== PA14_50860, Collagen-like protein, Pseudomonas aeruginosa [A0A0H2Z6N0] ==

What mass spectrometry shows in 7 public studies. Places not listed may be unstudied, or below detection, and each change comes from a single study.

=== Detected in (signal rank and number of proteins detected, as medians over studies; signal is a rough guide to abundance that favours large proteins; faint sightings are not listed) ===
cultured cells  no. 1200 of 2400 (5 studies, 640 to 1700)

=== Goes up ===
nutrient-replete growth vs 48 h nitrogen starvation [Pseudomonas aeruginosa UCBPP-PA14 cells in MOPS minimal medium]: 39× (n=4)
3 h vs 1 h of growth [Pseudomonas aeruginosa PA14 liquid cultures]: 1.8× (n=4)

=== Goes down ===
10 µM calprotectin vs untreated [Pseudomonas aeruginosa PA14 cells grown in metal-replete chemically defined medium]: 2.4× (n=5)
24 h carbon starvation (after nitrogen starvation) vs 48 h nitrogen starvation [Pseudomonas aeruginosa UCBPP-PA14 cells in MOPS minimal medium]: 2.9× (n=4)